Protein abundance in human MCF7 breast cancer cells grown alone (1 to 238 of 8580)

MCF7 is a human luminal-type, estrogen receptor-positive breast cancer cell line with low glycolytic activity compared with more aggressive lines. These cells were cultured on their own in standard serum-containing medium and served as the baseline for a co-culture experiment. Whole-cell lysates were profiled by isobaric-tag proteomics.

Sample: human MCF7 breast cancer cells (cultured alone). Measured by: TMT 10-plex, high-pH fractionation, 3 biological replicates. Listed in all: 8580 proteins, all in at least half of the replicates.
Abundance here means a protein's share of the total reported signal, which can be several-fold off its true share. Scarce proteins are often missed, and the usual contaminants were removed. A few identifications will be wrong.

KRT18 (Keratin, type I cytoskeletal 18) [P05783]: 9500 ppm; ACTB (Actin, cytoplasmic 1) [P60709]: 6300 ppm; HSP90AB1 (Heat shock protein HSP 90-beta) [P08238]: 5900 ppm; AHNAK (Neuroblast differentiation-associated protein AHNAK) [Q09666]: 5100 ppm; PLEC (Plectin) [Q15149]: 4900 ppm; KRT19 (Keratin, type I cytoskeletal 19) [P08727]: 4600 ppm; GAPDH (Glyceraldehyde-3-phosphate dehydrogenase) [P04406]: 4200 ppm; PKM (Pyruvate kinase PKM) [P14618]: 4200 ppm; FASN (Fatty acid synthase) [P49327]: 3900 ppm; HSPA8 (Heat shock cognate 71 kDa protein) [P11142]: 3800 ppm; ENO1 (Alpha-enolase) [P06733]: 3700 ppm; EEF1A1 (Elongation factor 1-alpha 1) [P68104]: 3600 ppm; FLNA (Filamin-A) [P21333]: 3500 ppm; HSPD1 (60 kDa heat shock protein, mitochondrial) [P10809]: 3400 ppm; EEF2 (Elongation factor 2) [P13639]: 3400 ppm; DYNC1H1 (Cytoplasmic dynein 1 heavy chain 1) [Q14204]: 3100 ppm; CLTC (Clathrin heavy chain 1) [A0A087WVQ6]: 2900 ppm; PRKDC (DNA-dependent protein kinase catalytic subunit) [P78527]: 2700 ppm; NCL (Nucleolin) [P19338]: 2600 ppm; MYH9 (Myosin-9) [P35579]: 2600 ppm; FLNB (Filamin-B) [O75369]: 2500 ppm; TUBA1C (Tubulin alpha-1C chain) [F5H5D3]: 2500 ppm.
TUBB4B (Tubulin beta-4B chain) [P68371]: 2400 ppm; ALDOA (Fructose-bisphosphate aldolase A) [P04075]: 2400 ppm; ACTN4 (Alpha-actinin-4) [O43707]: 2300 ppm; HSP90B1 (Endoplasmin) [P14625]: 2100 ppm; YWHAZ (14-3-3 protein zeta/delta) [P63104]: 2100 ppm; HSPA9 (Stress-70 protein, mitochondrial) [P38646]: 2000 ppm; HSPA5 (Endoplasmic reticulum chaperone BiP) [P11021]: 2000 ppm; P4HB (Protein disulfide-isomerase) [P07237]: 2000 ppm; HSP90AA1 (Heat shock protein HSP 90-alpha) [P07900]: 2000 ppm; LRPPRC (Leucine-rich PPR motif-containing protein, mitochondrial) [P42704]: 1900 ppm; FKBP4 (Peptidyl-prolyl cis-trans isomerase FKBP4) [Q02790]: 1800 ppm; G6PD (Glucose-6-phosphate 1-dehydrogenase) [P11413]: 1800 ppm; CANX (Calnexin) [P27824]: 1800 ppm; HNRNPU (Heterogeneous nuclear ribonucleoprotein U) [Q00839]: 1800 ppm; NPM1 (Nucleophosmin) [P06748]: 1700 ppm; VCP (Transitional endoplasmic reticulum ATPase) [P55072]: 1700 ppm; PGK1 (Phosphoglycerate kinase 1) [P00558]: 1700 ppm; DSP (Desmoplakin) [P15924]: 1700 ppm; SLC25A6 (ADP/ATP translocase 3) [P12236]: 1700 ppm; H2BC17 (Histone H2B type 1-O) [P23527]: 1600 ppm; CFL1 (Cofilin-1) [E9PK25]: 1600 ppm; SPTAN1 (Spectrin alpha chain, non-erythrocytic 1) [Q13813]: 1600 ppm.
EPPK1 (Epiplakin) [P58107]: 1600 ppm; PDIA4 (Protein disulfide-isomerase A4) [P13667]: 1600 ppm; H4C1 (Histone H4) [P62805]: 1600 ppm; MYOF (Myoferlin) [Q9NZM1]: 1600 ppm; CALR (Calreticulin) [P27797]: 1600 ppm; HSPA1A (Heat shock 70 kDa protein 1A/1B) [P08107]: 1500 ppm; ANXA2 (Annexin A2) [P07355]: 1500 ppm; MKI67 (Proliferation marker protein Ki-67) [P46013]: 1500 ppm; GCN1 (Stalled ribosome sensor GCN1) [Q92616]: 1400 ppm; NME1-NME2 (Nucleoside diphosphate kinase) [Q32Q12]: 1400 ppm; PDIA3 (Protein disulfide-isomerase A3) [P30101]: 1400 ppm; TKT (Transketolase) [P29401]: 1400 ppm; SNRNP200 (U5 small nuclear ribonucleoprotein 200 kDa helicase) [O75643]: 1300 ppm; MTHFD1 (C-1-tetrahydrofolate synthase, cytoplasmic) [P11586]: 1300 ppm; PRPF8 (Pre-mRNA-processing-splicing factor 8) [Q6P2Q9]: 1300 ppm; ATP5F1B (ATP synthase F(1) complex subunit beta, mitochondrial) [P06576]: 1300 ppm; PRDX1 (Peroxiredoxin-1) [Q06830]: 1300 ppm; CCT8 (T-complex protein 1 subunit theta) [P50990]: 1300 ppm; IQGAP1 (Ras GTPase-activating-like protein IQGAP1) [P46940]: 1300 ppm; ATP5F1A (ATP synthase F(1) complex subunit alpha, mitochondrial) [P25705]: 1300 ppm; HNRNPC (Heterogeneous nuclear ribonucleoproteins C1/C2) [P07910]: 1300 ppm; HNRNPA2B1 (Heterogeneous nuclear ribonucleoproteins A2/B1) [P22626]: 1300 ppm.
STIP1 (Stress-induced-phosphoprotein 1) [P31948]: 1300 ppm; DHX9 (ATP-dependent RNA helicase A) [Q08211]: 1300 ppm; CTSD (Cathepsin D) [P07339]: 1300 ppm; CCT2 (T-complex protein 1 subunit beta) [P78371]: 1300 ppm; SPTBN1 (Spectrin beta chain, non-erythrocytic 1) [Q01082]: 1300 ppm; AARS1 (Alanine--tRNA ligase, cytoplasmic) [P49588]: 1300 ppm; LDHA (L-lactate dehydrogenase A chain) [P00338]: 1300 ppm; PPIA (Peptidyl-prolyl cis-trans isomerase A) [P62937]: 1300 ppm; RPS3A (Small ribosomal subunit protein eS1) [P61247]: 1200 ppm; EIF4A1 (Eukaryotic initiation factor 4A-I) [P60842]: 1200 ppm; YWHAE (14-3-3 protein epsilon) [P62258]: 1200 ppm; PARP1 (Poly [ADP-ribose] polymerase 1) [P09874]: 1200 ppm; ATP1A1 (Sodium/potassium-transporting ATPase subunit alpha-1) [P05023]: 1200 ppm; EPRS1 (Bifunctional glutamate/proline--tRNA ligase) [P07814]: 1200 ppm; HNRNPK (Heterogeneous nuclear ribonucleoprotein K) [P61978]: 1200 ppm; TOP1 (DNA topoisomerase 1) [P11387]: 1200 ppm; EIF4G1 (Eukaryotic translation initiation factor 4 gamma 1) [Q04637]: 1200 ppm; HSPB1 (Heat shock protein beta-1) [P04792]: 1200 ppm; LMNA (Prelamin-A/C) [P02545]: 1100 ppm; XRCC6 (X-ray repair cross-complementing protein 6) [P12956]: 1100 ppm; SSB (Lupus La protein) [P05455]: 1100 ppm; NUMA1 (Nuclear mitotic apparatus protein 1) [Q14980]: 1100 ppm.
HNRNPA1 (Heterogeneous nuclear ribonucleoprotein A1) [P09651]: 1100 ppm; RPS27A (Ubiquitin-ribosomal protein eS31 fusion protein) [P62979]: 1100 ppm; ACLY (ATP-citrate synthase) [P53396]: 1100 ppm; TLN1 (Talin-1) [Q9Y490]: 1100 ppm; DDX5 (Probable ATP-dependent RNA helicase DDX5) [J3KTA4]: 1100 ppm; ATP2A2 (Sarcoplasmic/endoplasmic reticulum calcium ATPase 2) [P16615]: 1100 ppm; SYNCRIP (Heterogeneous nuclear ribonucleoprotein Q) [O60506]: 1100 ppm; TRIM28 (Transcription intermediary factor 1-beta) [Q13263]: 1000 ppm; H1-4 (Histone H1.4) [P10412]: 1000 ppm; RPN1 (Dolichyl-diphosphooligosaccharide--protein glycosyltransferase subunit 1) [P04843]: 1000 ppm; ILF3 (Interleukin enhancer-binding factor 3) [Q12906]: 1000 ppm; HSPA4 (Heat shock 70 kDa protein 4) [P34932]: 1000 ppm; MDH2 (Malate dehydrogenase, mitochondrial) [P40926]: 1000 ppm; EZR (Ezrin) [E7EQR4]: 1000 ppm; TPR (Nucleoprotein TPR) [P12270]: 1000 ppm; PA2G4 (Proliferation-associated protein 2G4) [Q9UQ80]: 1000 ppm; MAP4 (Microtubule-associated protein) [E7EVA0]: 1000 ppm; RRBP1 (Ribosome-binding protein 1) [Q9P2E9]: 1000 ppm; HNRNPM (Heterogeneous nuclear ribonucleoprotein M) [P52272]: 990 ppm; XRCC5 (X-ray repair cross-complementing protein 5) [P13010]: 990 ppm; KTN1 (Kinectin) [Q86UP2]: 990 ppm; HUWE1 (E3 ubiquitin-protein ligase HUWE1) [Q7Z6Z7]: 990 ppm.
SND1 (Staphylococcal nuclease domain-containing protein 1) [Q7KZF4]: 980 ppm; TPI1 (Triosephosphate isomerase) [P60174]: 980 ppm; TOP2B (DNA topoisomerase 2-beta) [Q02880]: 980 ppm; TUFM (Elongation factor Tu, mitochondrial) [P49411]: 970 ppm; TUBA1A (Tubulin alpha-1A chain) [Q71U36]: 960 ppm; HYOU1 (Hypoxia up-regulated protein 1) [Q9Y4L1]: 960 ppm; EEF1G (Elongation factor 1-gamma) [P26641]: 960 ppm; GDI2 (Rab GDP dissociation inhibitor beta) [P50395]: 960 ppm; HADHA (Trifunctional enzyme subunit alpha, mitochondrial) [P40939]: 950 ppm; ACTA2 (Actin, aortic smooth muscle) [P62736]: 950 ppm; SYNE2 (Nesprin-2) [Q8WXH0]: 950 ppm; TFRC (Transferrin receptor protein 1) [P02786]: 950 ppm; EIF3A (Eukaryotic translation initiation factor 3 subunit A) [Q14152]: 950 ppm; SF3B3 (Splicing factor 3B subunit 3) [Q15393]: 940 ppm; RANBP2 (E3 SUMO-protein ligase RanBP2) [P49792]: 940 ppm; CCT5 (T-complex protein 1 subunit epsilon) [P48643]: 940 ppm; SFPQ (Splicing factor, proline- and glutamine-rich) [P23246]: 940 ppm; BCAP31 (B-cell receptor-associated protein 31) [P51572]: 940 ppm; CALM2 (Calmodulin) [E7EMB3]: 940 ppm; RPS2 (Small ribosomal subunit protein uS5) [P15880]: 940 ppm; ACTN1 (Alpha-actinin-1) [P12814]: 940 ppm; RPS3 (Small ribosomal subunit protein uS3) [P23396]: 930 ppm.
LMNB1 (Lamin-B1) [P20700]: 930 ppm; UBA1 (Ubiquitin-like modifier-activating enzyme 1) [P22314]: 910 ppm; HSPH1 (Heat shock protein 105 kDa) [Q92598]: 910 ppm; COPA (Coatomer subunit alpha) [P53621]: 910 ppm; DDX3X (ATP-dependent RNA helicase DDX3X) [O00571]: 890 ppm; CAND1 (Cullin-associated NEDD8-dissociated protein 1) [Q86VP6]: 890 ppm; PPIB (Peptidyl-prolyl cis-trans isomerase B) [P23284]: 880 ppm; RPL3 (Large ribosomal subunit protein uL3) [P39023]: 880 ppm; CSE1L (Exportin-2) [P55060]: 870 ppm; CCT7 (T-complex protein 1 subunit eta) [Q99832]: 870 ppm; GOLGB1 (Golgin subfamily B member 1) [Q14789]: 860 ppm; PGAM1 (Phosphoglycerate mutase 1) [P18669]: 860 ppm; MATR3 (Matrin-3) [A8MXP9]: 850 ppm; PRMT1 (Protein arginine N-methyltransferase 1) [Q99873]: 850 ppm; CCT3 (T-complex protein 1 subunit gamma) [P49368]: 840 ppm; AP1B1 (AP-1 complex subunit beta-1) [Q10567]: 840 ppm; IMMT (MICOS complex subunit MIC60) [Q16891]: 840 ppm; SHMT2 (Serine hydroxymethyltransferase, mitochondrial) [P34897]: 840 ppm; IDH2 (Isocitrate dehydrogenase [NADP], mitochondrial) [P48735]: 830 ppm; DDX21 (Nucleolar RNA helicase 2) [Q9NR30]: 830 ppm; HNRNPAB (Heterogeneous nuclear ribonucleoprotein A/B) [Q99729]: 820 ppm; RAB1A (Ras-related protein Rab-1A) [P62820]: 820 ppm.
RPL17 (Large ribosomal subunit protein uL22) [P18621]: 820 ppm; DDB1 (DNA damage-binding protein 1) [Q16531]: 820 ppm; HSPE1 (10 kDa heat shock protein, mitochondrial) [P61604]: 820 ppm; PSMD2 (26S proteasome non-ATPase regulatory subunit 2) [Q13200]: 820 ppm; MACF1 (Microtubule-actin cross-linking factor 1, isoforms 1/2/3/5) [H3BQK9]: 810 ppm; UBR4 (E3 ubiquitin-protein ligase UBR4) [Q5T4S7]: 810 ppm; UGDH (UDP-glucose 6-dehydrogenase) [O60701]: 810 ppm; HMGB1 (High mobility group protein B1) [P09429]: 810 ppm; ATIC (Bifunctional purine biosynthesis protein ATIC) [P31939]: 810 ppm; SF3B1 (Splicing factor 3B subunit 1) [O75533]: 810 ppm; KIF5B (Kinesin-1 heavy chain) [P33176]: 800 ppm; TRAP1 (Heat shock protein 75 kDa, mitochondrial) [Q12931]: 800 ppm; EEF1D (Elongation factor 1-delta) [E9PRY8]: 790 ppm; CSDE1 (Cold shock domain-containing protein E1) [O75534]: 790 ppm; DDX46 (Probable ATP-dependent RNA helicase DDX46) [Q7L014]: 790 ppm; CTNNA1 (Catenin alpha-1) [P35221]: 790 ppm; VCL (Vinculin) [P18206]: 790 ppm; NPEPPS (Puromycin-sensitive aminopeptidase) [P55786]: 790 ppm; CCT4 (T-complex protein 1 subunit delta) [P50991]: 780 ppm; CHD4 (Chromodomain-helicase-DNA-binding protein 4) [Q14839]: 780 ppm; RARS1 (Arginine--tRNA ligase, cytoplasmic) [P54136]: 780 ppm; DPP3 (Dipeptidyl peptidase 3) [G3V180]: 780 ppm.
RPL23A (Large ribosomal subunit protein uL23) [P62750]: 770 ppm; SMC1A (Structural maintenance of chromosomes protein 1A) [Q14683]: 770 ppm; HDLBP (Vigilin) [Q00341]: 770 ppm; TCP1 (T-complex protein 1 subunit alpha) [P17987]: 770 ppm; RPL5 (Large ribosomal subunit protein uL18) [P46777]: 760 ppm; CKAP5 (Cytoskeleton-associated protein 5) [Q14008]: 760 ppm; PABPC1 (Polyadenylate-binding protein 1) [P11940]: 760 ppm; EEF1A2 (Elongation factor 1-alpha 2) [Q05639]: 760 ppm; SLC25A5 (ADP/ATP translocase 2) [P05141]: 760 ppm; RPLP0 (Large ribosomal subunit protein uL10) [P05388]: 750 ppm; COPB2 (Coatomer subunit beta') [P35606]: 750 ppm; GANAB (Neutral alpha-glucosidase AB) [Q14697]: 740 ppm; MYO6 (Unconventional myosin-VI) [Q9UM54]: 740 ppm; EIF5A (Eukaryotic translation initiation factor 5A-1) [P63241]: 740 ppm; PDCD6IP (Programmed cell death 6-interacting protein) [Q8WUM4]: 730 ppm; HNRNPA3 (Heterogeneous nuclear ribonucleoprotein A3) [P51991]: 720 ppm; RPL9 (Large ribosomal subunit protein uL6) [P32969]: 720 ppm; DDX39A (ATP-dependent RNA helicase DDX39A) [O00148]: 720 ppm; CCT6A (T-complex protein 1 subunit zeta) [P40227]: 710 ppm; PFKP (ATP-dependent 6-phosphofructokinase, platelet type) [Q01813]: 710 ppm; TUBB (Tubulin beta chain) [P07437]: 700 ppm; PGD (6-phosphogluconate dehydrogenase, decarboxylating) [P52209]: 700 ppm.
MYH10 (Myosin-10) [P35580]: 700 ppm; RACK1 (Small ribosomal subunit protein RACK1) [P63244]: 700 ppm; MYH14 (Myosin-14) [Q7Z406]: 700 ppm; GPI (Glucose-6-phosphate isomerase) [P06744]: 690 ppm; TOP2A (DNA topoisomerase 2-alpha) [P11388]: 690 ppm; HNRNPH1 (Heterogeneous nuclear ribonucleoprotein H) [G8JLB6]: 690 ppm; TPM4 (Tropomyosin alpha-4 chain) [P67936]: 690 ppm; SF3B2 (Splicing factor 3B subunit 2) [Q13435]: 680 ppm; HSD17B4 (Peroxisomal multifunctional enzyme type 2) [P51659]: 680 ppm; RPL4 (Large ribosomal subunit protein uL4) [P36578]: 670 ppm; AHCY (Adenosylhomocysteinase) [P23526]: 670 ppm; SERBP1 (SERPINE1 mRNA-binding protein 1) [Q8NC51]: 670 ppm; IARS1 (Isoleucine--tRNA ligase, cytoplasmic) [P41252]: 670 ppm; PRDX6 (Peroxiredoxin-6) [P30041]: 660 ppm; LARS1 (Leucine--tRNA ligase, cytoplasmic) [Q9P2J5]: 660 ppm; SMC3 (Structural maintenance of chromosomes protein 3) [Q9UQE7]: 660 ppm; EEA1 (Early endosome antigen 1) [Q15075]: 660 ppm; EFTUD2 (116 kDa U5 small nuclear ribonucleoprotein component) [Q15029]: 660 ppm; EIF5B (Eukaryotic translation initiation factor 5B) [A0A087WUT6]: 660 ppm; ANXA6 (Annexin A6) [P08133]: 660 ppm; HK1 (Hexokinase-1) [P19367]: 650 ppm; NONO (Non-POU domain-containing octamer-binding protein) [Q15233]: 650 ppm.
CBX3 (Chromobox protein homolog 3) [Q13185]: 650 ppm; VDAC1 (Non-selective voltage-gated ion channel VDAC1) [P21796]: 650 ppm; HDGF (Hepatoma-derived growth factor) [P51858]: 650 ppm; EIF4A3 (Eukaryotic initiation factor 4A-III) [P38919]: 650 ppm; SLC25A24 (Mitochondrial adenyl nucleotide antiporter SLC25A24) [Q6NUK1]: 650 ppm; GSN (Gelsolin) [P06396]: 650 ppm; GOLGA4 (Golgin subfamily A member 4) [Q13439]: 640 ppm; PSAP (Saposin-D) [B1AVU8]: 640 ppm; UGGT1 (UDP-glucose:glycoprotein glucosyltransferase 1) [Q9NYU2]: 640 ppm; HADHB (Trifunctional enzyme subunit beta, mitochondrial) [P55084]: 640 ppm; EIF3B (Eukaryotic translation initiation factor 3 subunit B) [P55884]: 640 ppm; FBP1 (Fructose-1,6-bisphosphatase 1) [P09467]: 640 ppm; GSTM3 (Glutathione S-transferase Mu 3) [P21266]: 630 ppm; COPB1 (Coatomer subunit beta) [P53618]: 630 ppm; KPNB1 (Importin subunit beta-1) [Q14974]: 630 ppm; PSME1 (Proteasome activator complex subunit 1) [Q06323]: 620 ppm; GOT2 (Aspartate aminotransferase, mitochondrial) [P00505]: 620 ppm; XPO1 (Exportin-1) [O14980]: 620 ppm.

Keratin 18, a simple-epithelium keratin typical of luminal breast cells, leads the list, and keratin 19 is also near the top. Other abundant proteins are cytoskeletal, chaperone and glycolytic proteins such as actin, HSP90, GAPDH, pyruvate kinase and enolase. Fatty acid synthase also ranks highly. Values are each protein's share of the total measured protein signal, not absolute amounts.